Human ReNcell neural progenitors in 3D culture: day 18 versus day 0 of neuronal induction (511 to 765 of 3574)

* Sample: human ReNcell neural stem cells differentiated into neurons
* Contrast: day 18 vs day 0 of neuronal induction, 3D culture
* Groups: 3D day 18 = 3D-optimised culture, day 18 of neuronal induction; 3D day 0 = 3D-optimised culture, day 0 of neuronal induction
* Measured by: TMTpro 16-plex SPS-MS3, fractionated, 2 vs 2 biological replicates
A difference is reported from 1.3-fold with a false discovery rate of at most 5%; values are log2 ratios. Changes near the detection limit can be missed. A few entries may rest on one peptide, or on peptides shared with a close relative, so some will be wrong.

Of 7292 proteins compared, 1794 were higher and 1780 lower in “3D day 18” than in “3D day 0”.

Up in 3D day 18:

| gene name | protein | log2 ratio |
| --- | --- | --- |
| THBS1 | Thrombospondin-1 | +1.5 |
| DPY19L3 | Protein C-mannosyl-transferase DPY19L3 | +1.5 |
| DIPK1C | Divergent protein kinase domain 1C | +1.5 |
| CTBS | Di-N-acetylchitobiase | +1.5 |
| IGFBP7 | Insulin-like growth factor-binding protein 7 | +1.5 |
| TSPAN5 | Tetraspanin-5 | +1.5 |
| HROB | Homologous recombination OB-fold protein | +1.5 |
| ATP1B2 | Sodium/potassium-transporting ATPase subunit beta-2 | +1.5 |
| DBT | Lipoamide acyltransferase component of branched-chain alpha-keto acid dehydrogenase complex, mitochondrial | +1.5 |
| BBS5 | BBSome complex member BBS5 | +1.5 |
| RUFY3 | Protein RUFY3 | +1.5 |
| CIT | Citron Rho-interacting kinase | +1.5 |
| CD81 | CD81 antigen | +1.4 |
| CCDC80 | Coiled-coil domain-containing protein 80 | +1.4 |
| CRMP1 | Dihydropyrimidinase-related protein 1 | +1.4 |
| GAL3ST4 | Galactose-3-O-sulfotransferase 4 | +1.4 |
| NR2F1 | COUP transcription factor 1 | +1.4 |
| CPLX1 | Complexin-1 | +1.4 |
| DIP2C | Disco-interacting protein 2 homolog C | +1.4 |
| GSTM3 | Glutathione S-transferase Mu 3 | +1.4 |
| GPR89B | Golgi pH regulator B | +1.4 |
| ATAT1 | Alpha-tubulin N-acetyltransferase 1 | +1.4 |
| WWC1 | Protein KIBRA | +1.4 |
| NKAP | NF-kappa-B-activating protein | +1.4 |
| GDPD1 | Lysophospholipase D GDPD1 | +1.4 |
| CCDC127 | Coiled-coil domain-containing protein 127 | +1.4 |
| OPHN1 | Oligophrenin-1 | +1.4 |
| PPM1L | Protein phosphatase 1L | +1.4 |
| TBC1D32 | Protein broad-minded | +1.4 |
| CNRIP1 | CB1 cannabinoid receptor-interacting protein 1 | +1.4 |
| PC | Pyruvate carboxylase, mitochondrial | +1.4 |
| ACVR2B | Activin receptor type-2B | +1.4 |
| SCARB2 | Lysosome membrane protein 2 | +1.4 |
| PLGRKT | Plasminogen receptor (KT) | +1.4 |
| BBS4 | BBSome complex member BBS4 | +1.4 |
| LPL | Lipoprotein lipase | +1.4 |
| TRIM47 | E3 ubiquitin-protein ligase TRIM47 | +1.4 |
| PPARD | Peroxisome proliferator-activated receptor delta | +1.4 |
| THBS2 | Thrombospondin-2 | +1.4 |
| TK2 | Thymidine kinase 2, mitochondrial | +1.4 |
| PRXL2A | Peroxiredoxin-like 2A | +1.4 |
| SESN3 | Sestrin-3 | +1.4 |
| MOXD1 | DBH-like monooxygenase protein 1 | +1.4 |
| SIRT2 | NAD-dependent protein deacetylase sirtuin-2 | +1.4 |
| VCAM1 | Vascular cell adhesion protein 1 | +1.4 |
| ATP2B2 | Plasma membrane calcium-transporting ATPase 2 | +1.4 |
| NIPSNAP2 | Protein NipSnap homolog 2 | +1.4 |
| NAGA | Alpha-N-acetylgalactosaminidase | +1.4 |
| SPHK2 | Sphingosine kinase 2 | +1.4 |
| IGSF3 | Immunoglobulin superfamily member 3 | +1.4 |
| COL4A1 | Collagen alpha-1(IV) chain | +1.4 |
| NNT | NAD(P) transhydrogenase, mitochondrial | +1.4 |
| CARMIL1 | F-actin-uncapping protein LRRC16A | +1.4 |
| DPP7 | Dipeptidyl peptidase 2 | +1.4 |
| FAT3 | Protocadherin Fat 3 | +1.4 |
| PCDHB9 | Protocadherin beta-9 | +1.4 |
| ASL | Argininosuccinate lyase | +1.4 |
| BTD | Biotinidase | +1.4 |
| LAMB2 | Laminin subunit beta-2 | +1.4 |
| LYRM9 | LYR motif-containing protein 9 | +1.4 |
| TINAGL1 | Tubulointerstitial nephritis antigen-like | +1.4 |
| AP3B2 | AP-3 complex subunit beta-2 | +1.4 |
| PEA15 | Astrocytic phosphoprotein PEA-15 | +1.4 |
| KLHL26 | Kelch-like protein 26 | +1.3 |
| PXYLP1 | 2-phosphoxylose phosphatase 1 | +1.3 |
| LHPP | Phospholysine phosphohistidine inorganic pyrophosphate phosphatase | +1.3 |
| ARSD | Arylsulfatase D | +1.3 |
| LAMA2 | Laminin subunit alpha-2 | +1.3 |
| FGFR2 | Fibroblast growth factor receptor 2 | +1.3 |
| ARL8A | ADP-ribosylation factor-like protein 8A | +1.3 |
| SLC25A25 | Mitochondrial adenyl nucleotide antiporter SLC25A25 | +1.3 |
| RASA4 | Ras GTPase-activating protein 4 | +1.3 |
| NEDD4L | E3 ubiquitin-protein ligase NEDD4-like | +1.3 |
| MAP7 | Ensconsin | +1.3 |
| NCAM1 | Neural cell adhesion molecule 1 | +1.3 |
| PLPP3 | Phospholipid phosphatase 3 | +1.3 |
| RFTN2 | Raftlin-2 | +1.3 |
| LEFTY2 | Left-right determination factor 2 | +1.3 |
| TUBB4A | Tubulin beta-4A chain | +1.3 |
| FDXR | NADPH:adrenodoxin oxidoreductase, mitochondrial | +1.3 |
| CA14 | Carbonic anhydrase 14 | +1.3 |
| GSTA4 | Glutathione S-transferase A4 | +1.3 |
| IFIT2 | Interferon-induced protein with tetratricopeptide repeats 2 | +1.3 |
| GPM6B | Neuronal membrane glycoprotein M6-b | +1.3 |
| CERS1 | Ceramide synthase 1 | +1.3 |
| RAB8B | Ras-related protein Rab-8B | +1.3 |
| TPP1 | Tripeptidyl-peptidase 1 | +1.3 |
| HECTD4 | Probable E3 ubiquitin-protein ligase HECTD4 | +1.3 |
| RAP2A | Ras-related protein Rap-2a | +1.3 |
| ARHGEF10L | Rho guanine nucleotide exchange factor 10-like protein | +1.3 |
| SLC25A20 | Mitochondrial carnitine/acylcarnitine carrier protein | +1.3 |
| CST3 | Cystatin-C | +1.3 |
| PCDH9 | Protocadherin-9 | +1.3 |
| LRP1 | Prolow-density lipoprotein receptor-related protein 1 | +1.3 |
| PRAF2 | PRA1 family protein 2 | +1.3 |
| SRPX | Sushi repeat-containing protein SRPX | +1.3 |
| SCCPDH | Saccharopine dehydrogenase-like oxidoreductase | +1.3 |
| CRYL1 | Lambda-crystallin homolog | +1.3 |
| SQOR | Sulfide:quinone oxidoreductase, mitochondrial | +1.3 |
| CAT | Catalase | +1.3 |
| FUCA2 | Plasma alpha-L-fucosidase | +1.3 |
| DHTKD1 | 2-oxoadipate dehydrogenase complex component E1 | +1.3 |
| MOSPD2 | Motile sperm domain-containing protein 2 | +1.3 |
| GJA1 | Gap junction alpha-1 protein | +1.3 |
| BCKDHB | 2-oxoisovalerate dehydrogenase subunit beta, mitochondrial | +1.3 |
| TMEM245 | Transmembrane protein 245 | +1.3 |
| TMEM68 | DGAT1/2-independent enzyme synthesizing storage lipids | +1.3 |
| MACROD2 | ADP-ribose glycohydrolase MACROD2 | +1.3 |
| TMEM19 | Transmembrane protein 19 | +1.3 |
| ENTPD5 | Nucleoside diphosphate phosphatase ENTPD5 | +1.2 |
| B4GALT4 | Beta-1,4-galactosyltransferase 4 | +1.2 |
| NAGLU | Alpha-N-acetylglucosaminidase | +1.2 |
| MEGF9 | Multiple epidermal growth factor-like domains protein 9 | +1.2 |
| TMEM205 | Transmembrane protein 205 | +1.2 |
| MPC2 | Mitochondrial pyruvate carrier 2 | +1.2 |
| KCNJ10 | ATP-sensitive inward rectifier potassium channel 10 | +1.2 |
| HIBADH | 3-hydroxyisobutyrate dehydrogenase, mitochondrial | +1.2 |
| GAB2 | GRB2-associated-binding protein 2 | +1.2 |
| HSD17B12 | Very-long-chain 3-oxoacyl-CoA reductase | +1.2 |
| TMLHE | Trimethyllysine dioxygenase, mitochondrial | +1.2 |
| FBXO2 | F-box only protein 2 | +1.2 |
| ARL8B | ADP-ribosylation factor-like protein 8B | +1.2 |
| RAB11FIP5 | Rab11 family-interacting protein 5 | +1.2 |
| ALDH3A2 | Aldehyde dehydrogenase family 3 member A2 | +1.2 |
| DPYSL4 | Dihydropyrimidinase-related protein 4 | +1.2 |
| DIPK1B | Divergent protein kinase domain 1B | +1.2 |
| COMT | Catechol O-methyltransferase | +1.2 |
| CPNE4 | Copine-4 | +1.2 |

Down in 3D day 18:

| gene name | protein | log2 ratio |
| --- | --- | --- |
| GPALPP1 | GPALPP motifs-containing protein 1 | -1.3 |
| ZEB1 | Zinc finger E-box-binding homeobox 1 | -1.3 |
| GPKOW | G-patch domain and KOW motifs-containing protein | -1.3 |
| SUMO3 | Small ubiquitin-related modifier 3 | -1.3 |
| LRRFIP1 | Leucine-rich repeat flightless-interacting protein 1 | -1.3 |
| UIMC1 | BRCA1-A complex subunit RAP80 | -1.3 |
| BIN1 | Myc box-dependent-interacting protein 1 | -1.3 |
| CHTOP | Chromatin target of PRMT1 protein | -1.3 |
| PDCL3 | Phosducin-like protein 3 | -1.3 |
| TPM4 | Tropomyosin alpha-4 chain | -1.3 |
| ENY2 | Transcription and mRNA export factor ENY2 | -1.3 |
| LMNA | Prelamin-A/C | -1.3 |
| CCDC50 | Coiled-coil domain-containing protein 50 | -1.3 |
| ACTN1 | Alpha-actinin-1 | -1.3 |
| NOL12 | Nucleolar protein 12 | -1.3 |
| NOPCHAP1 | NOP protein chaperone 1 | -1.3 |
| FEN1 | Flap endonuclease 1 | -1.3 |
| NDE1 | Nuclear distribution protein nudE homolog 1 | -1.3 |
| RPL29 | Large ribosomal subunit protein eL29 | -1.3 |
| EBNA1BP2 | Probable rRNA-processing protein EBP2 | -1.3 |
| SAFB2 | Scaffold attachment factor B2 | -1.3 |
| CCND1 | G1/S-specific cyclin-D1 | -1.3 |
| GTF2A1 | Transcription initiation factor IIA subunit 1 | -1.3 |
| TPM2 | Tropomyosin beta chain | -1.3 |
| CAPRIN1 | Caprin-1 | -1.3 |
| AKIRIN2 | Akirin-2 | -1.3 |
| BCAT1 | Branched-chain-amino-acid aminotransferase, cytosolic | -1.3 |
| SNRPC | U1 small nuclear ribonucleoprotein C | -1.3 |
| MEA1 | Male-enhanced antigen 1 | -1.3 |
| EDF1 | Endothelial differentiation-related factor 1 | -1.3 |
| AURKAIP1 | Small ribosomal subunit protein mS38 | -1.3 |
| ELL | RNA polymerase II elongation factor ELL | -1.3 |
| CDC20 | Cell division cycle protein 20 homolog | -1.3 |
| NDUFS4 | NADH dehydrogenase [ubiquinone] iron-sulfur protein 4, mitochondrial | -1.3 |
| EEF1B2 | Elongation factor 1-beta | -1.3 |
| RFX5 | DNA-binding protein RFX5 | -1.3 |
| WBP11 | WW domain-binding protein 11 | -1.3 |
| DPYD | Dihydropyrimidine dehydrogenase [NADP(+)] | -1.3 |
| GTF2F1 | General transcription factor IIF subunit 1 | -1.3 |
| TFAP4 | Transcription factor AP-4 | -1.3 |
| MGAT5 | Alpha-1,6-mannosylglycoprotein 6-beta-N-acetylglucosaminyltransferase A | -1.3 |
| NASP | Nuclear autoantigenic sperm protein | -1.3 |
| CYCS | Cytochrome c | -1.3 |
| EXOSC2 | Exosome complex component RRP4 | -1.3 |
| CRIP2 | Cysteine-rich protein 2 | -1.3 |
| NUF2 | Kinetochore protein Nuf2 | -1.3 |
| ATP6V1G1 | V-type proton ATPase subunit G 1 | -1.3 |
| BCL7A | B-cell CLL/lymphoma 7 protein family member A | -1.3 |
| PHAX | Phosphorylated adapter RNA export protein | -1.3 |
| MYL12B | Myosin regulatory light chain 12B | -1.3 |
| PALM2AKAP2 | PALM2-AKAP2 fusion protein | -1.3 |
| G3BP1 | Ras GTPase-activating protein-binding protein 1 | -1.3 |
| CBX3 | Chromobox protein homolog 3 | -1.3 |
| SYF2 | Pre-mRNA-splicing factor SYF2 | -1.3 |
| RPGRIP1 | X-linked retinitis pigmentosa GTPase regulator-interacting protein 1 | -1.3 |
| NCL | Nucleolin | -1.3 |
| TOX4 | TOX high mobility group box family member 4 | -1.3 |
| MRPS33 | Small ribosomal subunit protein mS33 | -1.3 |
| PFDN1 | Prefoldin subunit 1 | -1.3 |
| SF3B5 | Splicing factor 3B subunit 5 | -1.3 |
| FUBP1 | Far upstream element-binding protein 1 | -1.3 |
| NFYB | Nuclear transcription factor Y subunit beta | -1.3 |
| ANP32A | Acidic leucine-rich nuclear phosphoprotein 32 family member A | -1.3 |
| EXOSC6 | Exosome complex component MTR3 | -1.3 |
| CSTF3 | Cleavage stimulation factor subunit 3 | -1.3 |
| SRP9 | Signal recognition particle 9 kDa protein | -1.3 |
| PRRC2A | Protein PRRC2A | -1.2 |
| FSAF1 | 40S small subunit processome assembly factor 1 | -1.2 |
| RNF113A | E3 ubiquitin-protein ligase RNF113A | -1.2 |
| CCDC9 | Coiled-coil domain-containing protein 9 | -1.2 |
| RCC2 | Protein RCC2 | -1.2 |
| LCA5 | Lebercilin | -1.2 |
| SLAIN2 | SLAIN motif-containing protein 2 | -1.2 |
| PBX2 | Pre-B-cell leukemia transcription factor 2 | -1.2 |
| NAP1L1 | Nucleosome assembly protein 1-like 1 | -1.2 |
| H2AX | Histone H2AX | -1.2 |
| GON7 | EKC/KEOPS complex subunit GON7 | -1.2 |
| DNAJC21 | DnaJ homolog subfamily C member 21 | -1.2 |
| PDCD5 | Programmed cell death protein 5 | -1.2 |
| PFDN2 | Prefoldin subunit 2 | -1.2 |
| MEAF6 | Chromatin modification-related protein MEAF6 | -1.2 |
| TPR | Nucleoprotein TPR | -1.2 |
| STMN1 | Stathmin | -1.2 |
| POLR3G | DNA-directed RNA polymerase III subunit RPC7 | -1.2 |
| EXOSC8 | Exosome complex component RRP43 | -1.2 |
| PFDN5 | Prefoldin subunit 5 | -1.2 |
| GATAD2A | Transcriptional repressor p66-alpha | -1.2 |
| SF3A2 | Splicing factor 3A subunit 2 | -1.2 |
| THUMPD1 | THUMP domain-containing protein 1 | -1.2 |
| C9orf40 | Uncharacterized protein C9orf40 | -1.2 |
| PYM1 | Partner of Y14 and mago | -1.2 |
| GLB1L2 | Beta-galactosidase-1-like protein 2 | -1.2 |
| SUGP1 | SURP and G-patch domain-containing protein 1 | -1.2 |
| UBE2R2 | Ubiquitin-conjugating enzyme E2 R2 | -1.2 |
| DNAJC8 | DnaJ homolog subfamily C member 8 | -1.2 |
| GINS3 | DNA replication complex GINS protein PSF3 | -1.2 |
| DDX42 | ATP-dependent RNA helicase DDX42 | -1.2 |
| IRF2BPL | Probable E3 ubiquitin-protein ligase IRF2BPL | -1.2 |
| SNRPA | U1 small nuclear ribonucleoprotein A | -1.2 |
| FKBP1B | Peptidyl-prolyl cis-trans isomerase FKBP1B | -1.2 |
| SLX9 | Ribosome biogenesis protein SLX9 homolog | -1.2 |
| H2AZ2 | Histone H2A.V | -1.2 |
| ZNF217 | Zinc finger protein 217 | -1.2 |
| INO80E | INO80 complex subunit E | -1.2 |
| SYNJ2 | Synaptojanin-2 | -1.2 |
| MCRIP1 | Mapk-regulated corepressor-interacting protein 1 | -1.2 |
| HNRNPD | Heterogeneous nuclear ribonucleoprotein D0 | -1.2 |
| CLINT1 | Clathrin interactor 1 | -1.2 |
| CENPH | Centromere protein H | -1.2 |
| SSNA1 | Microtubule nucleation factor SSNA1 | -1.2 |
| ADAT2 | tRNA-specific adenosine deaminase 2 | -1.2 |
| PTS | 6-pyruvoyl tetrahydrobiopterin synthase | -1.2 |
| CCDC124 | Coiled-coil domain-containing protein 124 | -1.2 |
| CD2AP | CD2-associated protein | -1.2 |
| HARS1 | Histidine--tRNA ligase, cytoplasmic | -1.2 |
| RPLP2 | Large ribosomal subunit protein P2 | -1.2 |
| ACTN4 | Alpha-actinin-4 | -1.2 |
| LSM7 | U6 snRNA-associated Sm-like protein LSm7 | -1.2 |
| POP7 | Ribonuclease P protein subunit p20 | -1.2 |
| UAP1 | UDP-N-acetylhexosamine pyrophosphorylase | -1.2 |
| TIA1 | Cytotoxic granule associated RNA binding protein TIA1 | -1.2 |
| UBAP2L | Ubiquitin-associated protein 2-like | -1.2 |
| MCM5 | DNA replication licensing factor MCM5 | -1.2 |
| PHLDB1 | Pleckstrin homology-like domain family B member 1 | -1.2 |
| SF3B2 | Splicing factor 3B subunit 2 | -1.2 |
| HDGF | Hepatoma-derived growth factor | -1.2 |
| PPT2 | Lysosomal thioesterase PPT2 | -1.2 |